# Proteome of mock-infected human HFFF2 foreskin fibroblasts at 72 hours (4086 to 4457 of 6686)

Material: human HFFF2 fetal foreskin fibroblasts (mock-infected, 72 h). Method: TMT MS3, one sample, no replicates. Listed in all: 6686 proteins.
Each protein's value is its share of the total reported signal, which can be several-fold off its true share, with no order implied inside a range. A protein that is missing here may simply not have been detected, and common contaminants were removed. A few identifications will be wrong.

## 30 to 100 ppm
Gene	Protein
AAMP	Angio-associated migratory cell protein
ABHD10	Palmitoyl-protein thioesterase ABHD10, mitochondrial
ABI2	Abl interactor 2
ABRAXAS1	BRCA1-A complex subunit Abraxas 1
ACAD10	Acyl-CoA dehydrogenase family member 10
ACBD6	Acyl-CoA-binding domain-containing protein 6
ADO	2-aminoethanethiol dioxygenase
ADPGK	ADP-dependent glucokinase
AFTPH	Aftiphilin
AGPAT3	1-acyl-sn-glycerol-3-phosphate acyltransferase gamma
AHCYL2	Adenosylhomocysteinase 3
AK5	Adenylate kinase isoenzyme 5
AKT2	RAC-beta serine/threonine-protein kinase
ALG1	Chitobiosyldiphosphodolichol beta-mannosyltransferase
ALKBH5	RNA demethylase ALKBH5
ALS2	Alsin
ANAPC1	Anaphase-promoting complex subunit 1
ANAPC10	Anaphase-promoting complex subunit 10
ANLN	Anillin
AP1S2	AP-1 complex subunit sigma-2
APTX	Aprataxin
ARAF	Serine/threonine-protein kinase A-Raf
ARID2	AT-rich interactive domain-containing protein 2
ARID4A	AT-rich interactive domain-containing protein 4A
ARID5B	AT-rich interactive domain-containing protein 5B
ARL6IP1	ADP-ribosylation factor-like protein 6-interacting protein 1
ARRB2	Beta-arrestin-2
ATF2	Cyclic AMP-dependent transcription factor ATF-2
ATG2A	Autophagy-related protein 2 homolog A
ATL1	Atlastin-1
ATL2	Atlastin-2
ATP11A	Phospholipid-transporting ATPase IH
ATP9A	Probable phospholipid-transporting ATPase IIA
AURKA	Aurora kinase A
B3GLCT	Beta-1,3-glucosyltransferase
BCCIP	BRCA2 and CDKN1A-interacting protein
BCKDHA	2-oxoisovalerate dehydrogenase subunit alpha, mitochondrial
BMP2K	BMP-2-inducible protein kinase
BRD2	Bromodomain-containing protein 2
BTD	Biotinidase
C11orf54	Ester hydrolase C11orf54
C2orf49	Ashwin
CABIN1	Calcineurin-binding protein cabin-1
CAPN7	Calpain-7
CASC3	Protein CASC3
CCDC12	Coiled-coil domain-containing protein 12
CCDC90B	Coiled-coil domain-containing protein 90B, mitochondrial
CCNT1	Cyclin-T1
CDC34	Ubiquitin-conjugating enzyme E2 R1
CDK1	Cyclin-dependent kinase 1
CDKN1B	Cyclin-dependent kinase inhibitor 1B
CDR2L	Cerebellar degeneration-related protein 2-like
CEP250	Centrosome-associated protein CEP250
CEP44	Centrosomal protein of 44 kDa
CFDP1	Craniofacial development protein 1
CHIC2	Cysteine-rich hydrophobic domain-containing protein 2
CHTOP	Chromatin target of PRMT1 protein
CISD2	CDGSH iron-sulfur domain-containing protein 2
CLASRP	CLK4-associating serine/arginine rich protein
CLEC11A	C-type lectin domain family 11 member A
CLNS1A	Methylosome subunit pICln
CLPTM1L	Lipid scramblase CLPTM1L
CLSTN1	Calsyntenin-1
CNOT6L	CCR4-NOT transcription complex subunit 6-like
COASY	Bifunctional coenzyme A synthase
COL2A1	Collagen alpha-1(II) chain
COMMD6	COMM domain-containing protein 6
COPS7B	COP9 signalosome complex subunit 7b
CORO7	Coronin-7
COX17	Cytochrome c oxidase copper chaperone
CPNE2	Copine-2
CREB3L1	Cyclic AMP-responsive element-binding protein 3-like protein 1
CTCF	Transcriptional repressor CTCF
CTU2	Cytoplasmic tRNA 2-thiolation protein 2
CWC27	Spliceosome-associated protein CWC27 homolog
CYBRD1	Plasma membrane ascorbate-dependent reductase CYBRD1
DAZAP1	DAZ-associated protein 1
DCAF13	DDB1- and CUL4-associated factor 13
DDI2	Protein DDI1 homolog 2
DDX52	Probable ATP-dependent RNA helicase DDX52
DGUOK	Deoxyguanosine kinase, mitochondrial
DNAJB14	DnaJ homolog subfamily B member 14
DNAJB6	DnaJ homolog subfamily B member 6
DNAJC6	Auxilin
DNAJC9	DnaJ homolog subfamily C member 9
DPF2	Zinc finger protein ubi-d4
DPP8	Dipeptidyl peptidase 8
DRG1	Developmentally-regulated GTP-binding protein 1
DUS3L	tRNA-dihydrouridine(47) synthase [NAD(P)(+)]-like
DYNC2H1	Cytoplasmic dynein 2 heavy chain 1
DYNLT1	Dynein light chain Tctex-type 1
EEF2K	Eukaryotic elongation factor 2 kinase
EGLN1	Egl nine homolog 1
EHMT1	Histone-lysine N-methyltransferase EHMT1
EI24	Etoposide-induced protein 2.4 homolog
EMC2	ER membrane protein complex subunit 2
EP400	E1A-binding protein p400
EPB41L1	Band 4.1-like protein 1
ERO1B	ERO1-like protein beta
ESF1	ESF1 homolog
ESS2	Splicing factor ESS-2 homolog
FADD	FAS-associated death domain protein
FAIM	Fas apoptotic inhibitory molecule 1
FAM136A	Protein FAM136A
FAM162A	Protein FAM162A
FBXL18	F-box/LRR-repeat protein 18
FDFT1	Squalene synthase
FGFR1	Fibroblast growth factor receptor 1
FKBPL	FK506-binding protein-like
FLAD1	FAD synthase
FMN2	Formin-2
FRMD6	FERM domain-containing protein 6
FUCA1	Tissue alpha-L-fucosidase
GABARAPL1	Gamma-aminobutyric acid receptor-associated protein-like 1
GALNT4	Polypeptide N-acetylgalactosaminyltransferase 4
GALNT5	Polypeptide N-acetylgalactosaminyltransferase 5
GCLC	Glutamate--cysteine ligase catalytic subunit
GID8	Glucose-induced degradation protein 8 homolog
GNB1L	Guanine nucleotide-binding protein subunit beta-like protein 1
GORAB	RAB6-interacting golgin
GPATCH4	G patch domain-containing protein 4
GRWD1	Glutamate-rich WD repeat-containing protein 1
GTF2A2	Transcription initiation factor IIA subunit 2
GTF3C3	General transcription factor 3C polypeptide 3
GTF3C5	General transcription factor 3C polypeptide 5
GUF1	Translation factor GUF1, mitochondrial
HAUS6	HAUS augmin-like complex subunit 6
HCCS	Holocytochrome c-type synthase
HLA-E	HLA class I histocompatibility antigen, alpha chain E
HMOX1	Heme oxygenase 1
HPF1	Histone PARylation factor 1
HPS6	BLOC-2 complex member HPS6
IBTK	Inhibitor of Bruton tyrosine kinase
IFT122	Intraflagellar transport protein 122 homolog
IGFBP6	Insulin-like growth factor-binding protein 6
IMP3	U3 small nucleolar ribonucleoprotein protein IMP3
IMP4	U3 small nucleolar ribonucleoprotein protein IMP4
INPP5F	Phosphatidylinositide phosphatase SAC2
INTS11	Integrator complex subunit 11
INTS7	Integrator complex subunit 7
IRF9	Interferon regulatory factor 9
ITFG2	KICSTOR complex protein ITFG2
ITPRIP	Inositol 1,4,5-trisphosphate receptor-interacting protein
ITSN2	Intersectin-2
JUN	Transcription factor Jun
KATNB1	Katanin p80 WD40 repeat-containing subunit B1
KCNN2	Small conductance calcium-activated potassium channel protein 2
KIAA0513	Uncharacterized protein KIAA0513
KIAA1143	Uncharacterized protein KIAA1143
KIF4A	Chromosome-associated kinesin KIF4A
KIN	DNA/RNA-binding protein KIN17
KLHL23	Kelch-like protein 23
LAMTOR1	Ragulator complex protein LAMTOR1
LAS1L	Ribosomal biogenesis protein LAS1L
LDB3	LIM domain-binding protein 3
LDLRAP1	Low density lipoprotein receptor adapter protein 1
LGALS8	Galectin-8
LIG1	DNA ligase 1
LIMK1	LIM domain kinase 1
LIN7A	Protein lin-7 homolog A
LRCH1	Leucine-rich repeat and calponin homology domain-containing protein 1
LRCH4	Leucine-rich repeat and calponin homology domain-containing protein 4
LSM12	Protein LSM12
LTV1	Protein LTV1 homolog
MACROD1	ADP-ribose glycohydrolase MACROD1
MAEA	E3 ubiquitin-protein transferase MAEA
MB21D2	Nucleotidyltransferase MB21D2
MDK	Midkine
MED4	Mediator of RNA polymerase II transcription subunit 4
MIB1	E3 ubiquitin-protein ligase MIB1
MICOS10	MICOS complex subunit MIC10
MICOS13	MICOS complex subunit MIC13
MID1	E3 ubiquitin-protein ligase Midline-1
MIEN1	Migration and invasion enhancer 1
MITF	Microphthalmia-associated transcription factor
MLH1	DNA mismatch repair protein Mlh1
MOCS2	Molybdopterin synthase catalytic subunit
MPG	DNA-3-methyladenine glycosylase
MPHOSPH8	M-phase phosphoprotein 8
MPP1	55 kDa erythrocyte membrane protein
MRPL10	Large ribosomal subunit protein uL10m
MRPL11	Large ribosomal subunit protein uL11m
MRPL14	Large ribosomal subunit protein uL14m
MRPL27	Large ribosomal subunit protein bL27m
MRPL41	Large ribosomal subunit protein mL41
MRPL57	Large ribosomal subunit protein mL63
MRPL9	Large ribosomal subunit protein bL9m
MRPS11	Small ribosomal subunit protein uS11m
MRPS34	Small ribosomal subunit protein mS34
MRPS6	Small ribosomal subunit protein bS6m
MTCH1	Mitochondrial carrier homolog 1
MTMR9	Myotubularin-related protein 9
MTRR	Methionine synthase reductase
N4BP1	NEDD4-binding protein 1
NADK2	NAD kinase 2, mitochondrial
NAXD	ATP-dependent (S)-NAD(P)H-hydrate dehydratase
NCKAP5L	Nck-associated protein 5-like
NCOA3	Nuclear receptor coactivator 3
NDUFB3	NADH dehydrogenase [ubiquinone] 1 beta subcomplex subunit 3
NELFA	Negative elongation factor A
NELFB	Negative elongation factor B
NELFCD	Negative elongation factor C/D
NFS1	Cysteine desulfurase
NFU1	NFU1 iron-sulfur cluster scaffold homolog, mitochondrial
NFYB	Nuclear transcription factor Y subunit beta
NIF3L1	NIF3-like protein 1
NKIRAS1	NF-kappa-B inhibitor-interacting Ras-like protein 1
NKIRAS2	NF-kappa-B inhibitor-interacting Ras-like protein 2
NOL8	Nucleolar protein 8
NSD3	Histone-lysine N-methyltransferase NSD3
NUBP1	Cytosolic Fe-S cluster assembly factor NUBP1
NUMBL	Numb-like protein
NUP35	Nucleoporin NUP35
NVL	Nuclear valosin-containing protein-like
OCC1	Overexpressed in colon carcinoma 1 protein
OGFOD1	Prolyl 3-hydroxylase OGFOD1
ORC3	Origin recognition complex subunit 3
OSBPL2	Oxysterol-binding protein-related protein 2
OTULIN	Ubiquitin thioesterase otulin
OXA1L	Mitochondrial inner membrane protein OXA1L
PARG	Poly(ADP-ribose) glycohydrolase
PDGFRA	Platelet-derived growth factor receptor alpha
PDRG1	p53 and DNA damage-regulated protein 1
PDZD8	PDZ domain-containing protein 8
PEF1	Peflin
PFKFB3	6-phosphofructo-2-kinase/fructose-2,6-bisphosphatase 3
PGGT1B	Geranylgeranyl transferase type-1 subunit beta
PHC2	Polyhomeotic-like protein 2
PITHD1	PITH domain-containing protein 1
PLAU	Urokinase-type plasminogen activator
PLCD3	1-phosphatidylinositol 4,5-bisphosphate phosphodiesterase delta-3
PLXNA2	Plexin-A2
POLD1	DNA polymerase delta catalytic subunit
POLR1G	DNA-directed RNA polymerase I subunit RPA34
POLR2M	DNA-directed RNA polymerase II subunit GRINL1A
POLR3B	DNA-directed RNA polymerase III subunit RPC2
POMP	Proteasome maturation protein
POP4	Ribonuclease P protein subunit p29
PPP1R13L	RelA-associated inhibitor
PPP4C	Serine/threonine-protein phosphatase 4 catalytic subunit
PRIM2	DNA primase large subunit
PRKAR1B	cAMP-dependent protein kinase type I-beta regulatory subunit
PRKCI	Protein kinase C iota type
PRPF18	Pre-mRNA-splicing factor 18
PRPF39	Pre-mRNA-processing factor 39
PTGR2	Prostaglandin reductase 2
PTRH2	Peptidyl-tRNA hydrolase 2, mitochondrial
PYCR3	Pyrroline-5-carboxylate reductase 3
QNG1	Queuosine 5'-phosphate N-glycosylase/hydrolase
QRICH1	Transcriptional regulator QRICH1
RAB21	Ras-related protein Rab-21
RAB22A	Ras-related protein Rab-22A
RAB4A	Ras-related protein Rab-4A
RABGAP1L	Rab GTPase-activating protein 1-like
RABL2A	Rab-like protein 2A
RALB	Ras-related protein Ral-B
RAMAC	RNA guanine-N7 methyltransferase activating subunit
RAVER1	Ribonucleoprotein PTB-binding 1
RBBP9	Serine hydrolase RBBP9
RBM33	RNA-binding protein 33
RCL1	RNA 3'-terminal phosphate cyclase-like protein
RDH14	Retinol dehydrogenase 14
RECQL5	ATP-dependent DNA helicase Q5
RELB	Transcription factor RelB
REXO4	RNA exonuclease 4
RFC2	Replication factor C subunit 2
RGS10	Regulator of G-protein signaling 10
RIC8B	Chaperone Ric-8B
RLIG1	RNA ligase 1
RNF13	E3 ubiquitin-protein ligase RNF13
RNF25	E3 ubiquitin-protein ligase RNF25
RNF31	E3 ubiquitin-protein ligase RNF31
RNLS	Renalase
RPA2	Replication protein A 32 kDa subunit
RPA3	Replication protein A 14 kDa subunit
RPS19BP1	Active regulator of SIRT1
RPS29	Small ribosomal subunit protein uS14
RPS6KB1	Ribosomal protein S6 kinase beta-1
RPUSD4	Pseudouridylate synthase RPUSD4, mitochondrial
RRP7A	Ribosomal RNA-processing protein 7 homolog A
RWDD1	RWD domain-containing protein 1
SAMD9L	Sterile alpha motif domain-containing protein 9-like
SAP30	Histone deacetylase complex subunit SAP30
SCAMP3	Secretory carrier-associated membrane protein 3
SCFD2	Sec1 family domain-containing protein 2
SETD7	Histone-lysine N-methyltransferase SETD7
SETDB1	Histone-lysine N-methyltransferase SETDB1
SF3B4	Splicing factor 3B subunit 4
SF3B5	Splicing factor 3B subunit 5
SHTN1	Shootin-1
SIN3B	Paired amphipathic helix protein Sin3b
SIRT3	NAD-dependent protein deacetylase sirtuin-3, mitochondrial
SLC16A2	Monocarboxylate transporter 8
SLC30A6	Zinc transporter 6
SLC39A14	Metal cation symporter ZIP14
SLC9A7	Sodium/hydrogen exchanger 7
SMAD2	Mothers against decapentaplegic homolog 2
SMARCAL1	SWI/SNF-related matrix-associated actin-dependent regulator of chromatin subfamily A-like protein 1
SMG5	Nonsense-mediated mRNA decay factor SMG5
SMG9	Nonsense-mediated mRNA decay factor SMG9
SMNDC1	Survival of motor neuron-related-splicing factor 30
SMYD5	Protein-lysine N-trimethyltransferase SMYD5
SNRPD1	Small nuclear ribonucleoprotein Sm D1
SNX15	Sorting nexin-15
SP110	Sp110 nuclear body protein
SPG11	Spatacsin
SPIN1	Spindlin-1
SRFBP1	Serum response factor-binding protein 1
SSH1	Protein phosphatase Slingshot homolog 1
SSR3	Translocon-associated protein subunit gamma
STEEP1	STING ER exit protein
STON1	Stonin-1
STX2	Syntaxin-2
SUMF1	Formylglycine-generating enzyme
SUOX	Sulfite oxidase, mitochondrial
TACO1	Translational activator of cytochrome c oxidase 1
TAF6	Transcription initiation factor TFIID subunit 6
TCEA3	Transcription elongation factor A protein 3
TDRD3	Tudor domain-containing protein 3
TENM3	Teneurin-3
TFCP2	Alpha-globin transcription factor CP2
TFPI	Tissue factor pathway inhibitor
THBS3	Thrombospondin-3
TIMMDC1	Complex I assembly factor TIMMDC1, mitochondrial
TIMP1	Metalloproteinase inhibitor 1
TLK2	Serine/threonine-protein kinase tousled-like 2
TMED3	Transmembrane emp24 domain-containing protein 3
TMEM123	Porimin
TMEM201	Transmembrane protein 201
TMEM87A	Transmembrane protein 87A
TMEM87B	Transmembrane protein 87B
TNFAIP1	BTB/POZ domain-containing adapter for CUL3-mediated RhoA degradation protein 2
TRAF2	TNF receptor-associated factor 2
TRAM1	Translocating chain-associated membrane protein 1
TRAPPC13	Trafficking protein particle complex subunit 13
TRAPPC6B	Trafficking protein particle complex subunit 6B
TRIM56	E3 ubiquitin-protein ligase TRIM56
TRMT1	tRNA (guanine(26)-N(2))-dimethyltransferase
TRMT2A	tRNA (uracil-5-)-methyltransferase homolog A
TTC38	Tetratricopeptide repeat protein 38
TTI1	TELO2-interacting protein 1 homolog
TTYH3	Protein tweety homolog 3
TUBA4A	Tubulin alpha-4A chain
TUT4	Terminal uridylyltransferase 4
UBA52	Ubiquitin-ribosomal protein eL40 fusion protein
UBAC1	Ubiquitin-associated domain-containing protein 1
UBE2D3	Ubiquitin-conjugating enzyme E2 D3
UHRF1	E3 ubiquitin-protein ligase UHRF1
URGCP	Up-regulator of cell proliferation
USF1	Upstream stimulatory factor 1
USP11	Ubiquitin carboxyl-terminal hydrolase 11
USP34	Ubiquitin carboxyl-terminal hydrolase 34
USP40	Ubiquitin carboxyl-terminal hydrolase 40
UTP18	U3 small nucleolar RNA-associated protein 18 homolog
VAMP7	Vesicle-associated membrane protein 7
VEZT	Vezatin
VPS25	Vacuolar protein-sorting-associated protein 25
VPS52	Vacuolar protein sorting-associated protein 52 homolog
WASHC3	WASH complex subunit 3
WBP2	WW domain-binding protein 2
WDR13	WD repeat-containing protein 13
WDR59	GATOR2 complex protein WDR59
WDR73	Integrator complex assembly factor WDR73
WWTR1	WW domain-containing transcription regulator protein 1
XRCC4	DNA repair protein XRCC4
ZFYVE19	Abscission/NoCut checkpoint regulator
ZMYM2	Zinc finger MYM-type protein 2
ZNF148	Zinc finger protein 148
ZNF687	Zinc finger protein 687
ZNF706	Zinc finger protein 706
ZNF830	Zinc finger protein 830
ZNHIT6	Box C/D snoRNA protein 1